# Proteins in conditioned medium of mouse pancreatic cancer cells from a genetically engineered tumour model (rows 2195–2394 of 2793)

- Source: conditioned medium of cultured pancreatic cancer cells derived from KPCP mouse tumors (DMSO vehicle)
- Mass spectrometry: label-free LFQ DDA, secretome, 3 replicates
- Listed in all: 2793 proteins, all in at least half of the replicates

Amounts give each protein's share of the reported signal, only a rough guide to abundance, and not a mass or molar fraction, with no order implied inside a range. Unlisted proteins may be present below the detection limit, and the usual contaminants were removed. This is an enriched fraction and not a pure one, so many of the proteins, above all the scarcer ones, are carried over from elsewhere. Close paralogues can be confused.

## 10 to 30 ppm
- Aak1 – AP2-associated protein kinase 1 — annotated in: cell membrane and membrane
- Adgrl3 – Adhesion G protein-coupled receptor L3 — annotated in: cell membrane and postsynaptic cell membrane
- Alad – Delta-aminolevulinic acid dehydratase — annotated in: cytoplasm and cytosol
- Anapc4 – Anaphase-promoting complex subunit 4 — annotated in: nucleus
- Ank3 – Ankyrin-3 — annotated in: cytoplasm and cytoskeleton
- Ankrd28 – Serine/threonine-protein phosphatase 6 regulatory ankyrin repeat subunit A — annotated in: nucleus and nucleoplasm
- Ap3m1 – AP-3 complex subunit mu-1 — annotated in: Golgi and cytoplasmic vesicle membrane
- Arfgap1 – ADP-ribosylation factor GTPase-activating protein 1 — annotated in: cytoplasm and Golgi
- Asf1a – Histone chaperone ASF1A — annotated in: nucleus and chromosome
- Atxn2 – Ataxin-2 — annotated in: cytoplasm
- Ca2 – Carbonic anhydrase 2 — annotated in: cytoplasm and cell membrane
- Carmil1 – F-actin-uncapping protein LRRC16A — annotated in: cytoplasm and cytoskeleton
- Ccs – Copper chaperone for superoxide dismutase — annotated in: cytoplasm
- Cfap20 – Cilia- and flagella-associated protein 20 — annotated in: nucleus and cytoplasm
- Cspg4 – Chondroitin sulfate proteoglycan 4 — annotated in: cell membrane and apical cell membrane
- Cwc15 – Spliceosome-associated protein CWC15 homolog — annotated in: nucleus
- Cxcl1 – Growth-regulated alpha protein — annotated in: secreted
- Czib – CXXC motif containing zinc binding protein
- Ddi2 – Protein DDI1 homolog 2 — annotated in: cytoplasm and cytosol
- Dlgap4 – Disks large-associated protein 4 — annotated in: membrane
- Dnajc10 – DnaJ homolog subfamily C member 10 — annotated in: endoplasmic reticulum
- Drap1 – Dr1-associated corepressor — annotated in: nucleus
- Echs1 – Enoyl-CoA hydratase, mitochondrial — annotated in: mitochondrion
- Eps8 – Epidermal growth factor receptor kinase substrate 8 — annotated in: cytoplasm and cell cortex
- Fam114a2 – Protein FAM114A2
- Fam3a – Protein FAM3A — annotated in: secreted
- Fcsk – L-fucose kinase
- Furin – Furin — annotated in: Golgi and cell membrane
- Gabarap/Gabarapl1 – Gamma-aminobutyric acid receptor-associated protein — annotated in: cytoplasmic vesicle and autophagosome membrane
- Gapvd1 – GTPase-activating protein and VPS9 domain-containing protein 1 — annotated in: membrane and endosome
- Gfm1 – Elongation factor G, mitochondrial — annotated in: mitochondrion
- Gid8 – Glucose-induced degradation protein 8 homolog — annotated in: cytoplasm and nucleus
- Glmn – Glomulin
- Gnb1 – Guanine nucleotide-binding protein G(I)/G(S)/G(T) subunit beta-1
- Gosr2 – Golgi SNAP receptor complex member 2 — annotated in: Golgi and endoplasmic reticulum
- Gsk3b – Glycogen synthase kinase-3 beta — annotated in: cytoplasm and nucleus
- Gtf3c3 – General transcription factor IIIC, polypeptide 3
- Guk1 – Guanylate kinase — annotated in: photoreceptor inner segment and cytoplasm
- Hdac1 – Histone deacetylase 1 — annotated in: nucleus
- Hook3 – Protein Hook homolog 3 — annotated in: cytoplasm and cytoskeleton
- Hp1bp3 – Heterochromatin protein 1-binding protein 3 — annotated in: nucleus and chromosome
- Inf2 – Inverted formin-2 — annotated in: cytoplasm and perinuclear region
- Ints9 – Integrator complex subunit 9 — annotated in: nucleus and cytoplasm
- Krt20 – Keratin, type I cytoskeletal 20
- Larp4 – La-related protein 4 — annotated in: cytoplasm and stress granule
- Map3k20 – Mitogen-activated protein kinase kinase kinase 20 — annotated in: cytoplasm and nucleus
- Mbd3 – Methyl-CpG-binding domain protein 3 — annotated in: nucleus and chromosome
- Msh6 – DNA mismatch repair protein Msh6 — annotated in: nucleus and chromosome
- Msra – Mitochondrial peptide methionine sulfoxide reductase — annotated in: mitochondrion and cytoplasm
- Nelfb – Negative elongation factor B — annotated in: nucleus
- Neu1 – Sialidase-1 — annotated in: lysosome and cell membrane
- Nsf – Vesicle-fusing ATPase — annotated in: cytoplasm
- Nt5c3b – 7-methylguanosine phosphate-specific 5'-nucleotidase — annotated in: cytoplasm
- Nxn – Nucleoredoxin — annotated in: cytoplasm and cytosol
- Pds5b – Sister chromatid cohesion protein PDS5 homolog B — annotated in: nucleus
- Pdxdc1 – Pyridoxal-dependent decarboxylase domain-containing protein 1
- Pef1 – Peflin — annotated in: cytoplasm and endoplasmic reticulum
- Pik3ca – Phosphatidylinositol 4,5-bisphosphate 3-kinase catalytic subunit alpha isoform
- Plaur – Urokinase plasminogen activator surface receptor — annotated in: cell membrane and secreted
- Pnkp – Bifunctional polynucleotide phosphatase/kinase — annotated in: nucleus
- Pofut2 – GDP-fucose protein O-fucosyltransferase 2 — annotated in: endoplasmic reticulum and Golgi
- Pola2 – DNA polymerase alpha subunit B — annotated in: nucleus
- Ppp4r2 – Serine/threonine-protein phosphatase 4 regulatory subunit 2 — annotated in: cytoplasm and cytoskeleton
- Prkacb – cAMP-dependent protein kinase catalytic subunit beta — annotated in: cytoplasm and cell membrane
- Prps1l1 – ribose-phosphate diphosphokinase
- Prpsap2 – Phosphoribosyl pyrophosphate synthase-associated protein 2
- Psme3ip1 – PSME3-interacting protein — annotated in: nucleus
- Psmg2 – Proteasome assembly chaperone 2 — annotated in: nucleus
- Qki – KH domain-containing RNA-binding protein QKI — annotated in: cytoplasm and nucleus
- Rap1b/Rap1a – Ras-related protein Rap-1b — annotated in: cell membrane and cytoplasm
- Rpl21 – Large ribosomal subunit protein eL21 — annotated in: cytoplasm and cytosol
- Rps27l – Small ribosomal subunit protein eS27-like
- Safb2 – Scaffold attachment factor B2 — annotated in: cytoplasm and nucleus
- Sarnp – SAP domain-containing ribonucleoprotein — annotated in: nucleus
- Sec16a – Protein transport protein Sec16A — annotated in: endoplasmic reticulum and Golgi
- Sema4c – Semaphorin-4C — annotated in: postsynaptic density membrane and cytoplasmic vesicle
- Serpinb1a – Leukocyte elastase inhibitor A — annotated in: secreted and cytoplasm
- Slc38a10 – Solute carrier family 38 member 10 — annotated in: membrane
- Slitrk5 – SLIT and NTRK-like protein 5 — annotated in: membrane
- Sned1 – Sushi, nidogen and EGF-like domain-containing protein 1 — annotated in: secreted and extracellular space
- Snrpa – U1 small nuclear ribonucleoprotein A — annotated in: nucleus
- Srgap2 – SLIT-ROBO Rho GTPase-activating protein 2 — annotated in: cell membrane and cell projection
- Thbs4 – Thrombospondin-4 — annotated in: endoplasmic reticulum and sarcoplasmic reticulum
- Thoc2 – THO complex subunit 2 — annotated in: nucleus and cytoplasm
- Tom1l2 – TOM1-like protein 2
- Tor1a – Torsin-1A — annotated in: endoplasmic reticulum and nucleus
- Tor2a – Torsin-2A — annotated in: endoplasmic reticulum
- Ttc38 – Tetratricopeptide repeat protein 38
- Txnl4a – Thioredoxin-like protein 4A — annotated in: nucleus
- Ube2e3 – Ubiquitin-conjugating enzyme E2 E3 — annotated in: nucleus and cytoplasm
- Ube4a – Ubiquitin conjugation factor E4 A — annotated in: cytoplasm
- Ubr1 – E3 ubiquitin-protein ligase UBR1 — annotated in: cytoplasm and cytosol
- Uhrf2 – E3 ubiquitin-protein ligase UHRF2 — annotated in: nucleus and chromosome
- Usp10 – Ubiquitin carboxyl-terminal hydrolase 10 — annotated in: cytoplasm and nucleus
- Vps45 – Vacuolar protein sorting-associated protein 45 — annotated in: Golgi and endosome membrane
- Wipi2 – WD repeat domain phosphoinositide-interacting protein 2 — annotated in: preautophagosomal structure membrane
- Zc3h4 – Zinc finger CCCH domain-containing protein 4 — annotated in: chromosome
- Zcchc8 – Zinc finger CCHC domain-containing protein 8 — annotated in: nucleus and nucleoplasm

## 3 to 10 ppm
- Abhd14a – Protein ABHD14A — annotated in: cytoplasm and membrane
- Acap2 – Arf-GAP with coiled-coil, ANK repeat and PH domain-containing protein 2 — annotated in: endosome membrane and cell membrane
- Adnp – Activity-dependent neuroprotector homeobox protein — annotated in: nucleus and chromosome
- Adpgk – ADP-dependent glucokinase — annotated in: secreted
- Agt – Angiotensinogen — annotated in: secreted
- Amdhd2 – N-acetylglucosamine-6-phosphate deacetylase
- Ankrd17 – Ankyrin repeat domain-containing protein 17 — annotated in: cytoplasm and nucleus
- Anks1a – Ankyrin repeat and SAM domain-containing protein 1A — annotated in: cytoplasm and cell projection
- Apoe – Apolipoprotein E — annotated in: secreted and extracellular space
- Arf5 – ADP-ribosylation factor 5 — annotated in: Golgi and cytoplasm
- Asrgl1 – Isoaspartyl peptidase/L-asparaginase — annotated in: cytoplasm
- Atp6v1d – V-type proton ATPase subunit D — annotated in: membrane and cytoplasmic vesicle
- Bccip – BRCA2 and CDKN1A-interacting protein — annotated in: nucleus and cytoplasm
- Ccl9 – C-C motif chemokine 9 — annotated in: secreted
- Ccnb1 – G2/mitotic-specific cyclin-B1 — annotated in: cytoplasm and nucleus
- Cdc40 – Pre-mRNA-processing factor 17 — annotated in: nucleus
- Cdkn2aip – CDKN2A-interacting protein — annotated in: nucleus and nucleoplasm
- Cep55 – Centrosomal protein of 55 kDa — annotated in: cytoplasm and cytoskeleton
- Cit – Citron Rho-interacting kinase — annotated in: cytoplasm
- Clip2 – CAP-Gly domain-containing linker protein 2 — annotated in: cytoplasm and cytoskeleton
- Cnot7 – CCR4-NOT transcription complex subunit 7 — annotated in: nucleus and cytoplasm
- Crip2 – Cysteine-rich protein 2
- Dnaaf10 – Dynein axonemal assembly factor 10 — annotated in: dynein axonemal particle
- Dnajb1 – DnaJ homolog subfamily B member 1 — annotated in: cytoplasm and nucleus
- Dnajb9 – DnaJ homolog subfamily B member 9 — annotated in: endoplasmic reticulum
- Dpf2 – Zinc finger protein ubi-d4 — annotated in: nucleus and cytoplasm
- Edc4 – Enhancer of mRNA-decapping protein 4 — annotated in: cytoplasm and p-body
- Eif1a – Eukaryotic translation initiation factor 1A — annotated in: cytoplasm
- Eif2d – Eukaryotic translation initiation factor 2D — annotated in: cytoplasm
- Eps15 – Epidermal growth factor receptor substrate 15 — annotated in: cytoplasm and cell membrane
- Etnk1 – Ethanolamine kinase 1 — annotated in: cytoplasm
- Fadd – FAS-associated death domain protein — annotated in: cytoplasm
- Fam98a – Protein FAM98A
- Fkbp5 – Peptidyl-prolyl cis-trans isomerase FKBP5 — annotated in: cytoplasm and nucleus
- Ftsj3 – pre-rRNA 2'-O-ribose RNA methyltransferase FTSJ3 — annotated in: nucleus and nucleolus
- Fuca2 – Plasma alpha-L-fucosidase — annotated in: secreted
- Gldc – Glycine dehydrogenase (decarboxylating), mitochondrial — annotated in: mitochondrion
- Gna11 – Guanine nucleotide-binding protein subunit alpha-11 — annotated in: cell membrane and cytoplasm
- Golph3 – Golgi phosphoprotein 3 — annotated in: Golgi and mitochondrion
- Hdac6 – Protein deacetylase HDAC6 — annotated in: cytoplasm and cytoskeleton
- Herc4 – Probable E3 ubiquitin-protein ligase HERC4 — annotated in: cytoplasm and cytosol
- Igbp1 – Immunoglobulin-binding protein 1 — annotated in: cytoplasm
- Isoc1 – Isochorismatase domain-containing protein 1
- Leo1 – RNA polymerase-associated protein LEO1 — annotated in: nucleus
- Lrrc40 – Leucine-rich repeat-containing protein 40
- Lrrfip2 – Leucine-rich repeat flightless-interacting protein 2
- Man2c1 – Alpha-mannosidase 2C1 — annotated in: cytoplasm
- Mia3 – Transport and Golgi organization protein 1 homolog — annotated in: endoplasmic reticulum
- Morf4l1 – Mortality factor 4-like protein 1 — annotated in: nucleus
- Mrrf – Ribosome-recycling factor, mitochondrial — annotated in: mitochondrion
- Mtmr9 – Myotubularin-related protein 9 — annotated in: cytoplasm and cell projection
- Nip7 – 60S ribosome subunit biogenesis protein NIP7 homolog — annotated in: nucleus and nucleolus
- Nudcd2 – NudC domain-containing protein 2 — annotated in: chromosome and centromere
- Nup85 – Nuclear pore complex protein Nup85 — annotated in: nucleus and nuclear pore complex
- Papss2 – Bifunctional 3'-phosphoadenosine 5'-phosphosulfate synthase 2
- Parn – Poly(A)-specific ribonuclease PARN — annotated in: nucleus and cytoplasm
- Parp9 – Protein mono-ADP-ribosyltransferase PARP9 — annotated in: cytoplasm and cytosol
- Phldb2 – Pleckstrin homology-like domain family B member 2 — annotated in: cytoplasm and membrane
- Pmpcb – Mitochondrial-processing peptidase subunit beta — annotated in: mitochondrion
- Podxl – Podocalyxin — annotated in: apical cell membrane and cell projection
- Poglut2 – Protein O-glucosyltransferase 2 — annotated in: endoplasmic reticulum
- Ppl – Periplakin — annotated in: cell junction and desmosome
- Ppp1r10 – Serine/threonine-protein phosphatase 1 regulatory subunit 10 — annotated in: nucleus and chromosome
- Pter – N-acetyltaurine hydrolase — annotated in: cytoplasm and cytosol
- Ptgr3 – Prostaglandin reductase-3 — annotated in: peroxisome
- Pxylp1 – 2-phosphoxylose phosphatase 1 — annotated in: Golgi
- Qsox2 – Sulfhydryl oxidase 2 — annotated in: membrane
- Rcc1 – Regulator of chromosome condensation — annotated in: nucleus and chromosome
- Rcn1 – Reticulocalbin-1 — annotated in: endoplasmic reticulum
- Rida – 2-iminobutanoate/2-iminopropanoate deaminase — annotated in: cytoplasm and nucleus
- Rpl15 – Large ribosomal subunit protein eL15 — annotated in: cytoplasm
- Rpl35a – Large ribosomal subunit protein eL33 — annotated in: cytoplasm
- Rps15a – Small ribosomal subunit protein uS8 — annotated in: cytoplasm and nucleus
- Selenof – Selenoprotein F — annotated in: endoplasmic reticulum
- Sema3d – Semaphorin-3D — annotated in: secreted
- Slc25a24 – Mitochondrial adenyl nucleotide antiporter SLC25A24 — annotated in: mitochondrion
- Smad1 – Mothers against decapentaplegic homolog 1 — annotated in: cytoplasm and nucleus
- Smarcb1 – SWI/SNF-related matrix-associated actin-dependent regulator of chromatin subfamily B member 1 — annotated in: nucleus
- Smndc1 – Survival of motor neuron-related-splicing factor 30 — annotated in: nucleus and cajal body
- Sos1 – Son of sevenless homolog 1
- Sqstm1 – Sequestosome-1 — annotated in: cytoplasmic vesicle and autophagosome
- Srsf9 – Serine/arginine-rich splicing factor 9 — annotated in: nucleus
- St3gal2 – CMP-N-acetylneuraminate-beta-galactosamide-alpha-2,3-sialyltransferase 2 — annotated in: Golgi and secreted
- Sumf1 – Formylglycine-generating enzyme — annotated in: endoplasmic reticulum
- Swi5 – DNA repair protein SWI5 homolog — annotated in: nucleus
- Thoc1 – THO complex subunit 1 — annotated in: nucleus and nucleoplasm
- Thyn1 – Thymocyte nuclear protein 1 — annotated in: nucleus
- Tollip – Toll-interacting protein — annotated in: cytoplasm and endosome
- Tomm34 – Mitochondrial import receptor subunit TOM34 — annotated in: cytoplasm and mitochondrion
- Trip13 – Pachytene checkpoint protein 2 homolog
- Tsg101 – Tumor susceptibility gene 101 protein — annotated in: cytoplasm and early endosome membrane
- Tspan4 – Tetraspanin-4 — annotated in: membrane
- Ttc27 – Tetratricopeptide repeat protein 27
- Txndc9 – Thioredoxin domain-containing protein 9 — annotated in: cytoplasm and nucleus
- U2af1 – Splicing factor U2AF 35 kDa subunit — annotated in: nucleus
- Ubqln4 – Ubiquilin-4 — annotated in: nucleus and cytoplasm
- Ubtf – Nucleolar transcription factor 1 — annotated in: nucleus and nucleolus
- Washc5 – WASH complex subunit 5 — annotated in: cytoplasm and cytosol
- Wasl – Actin nucleation-promoting factor WASL — annotated in: cytoplasm and cytoskeleton
- Wtap – Pre-mRNA-splicing regulator WTAP — annotated in: nucleus and nucleoplasm
- Zbtb8os – Protein archease
- Zfpl1 – Zinc finger protein-like 1 — annotated in: Golgi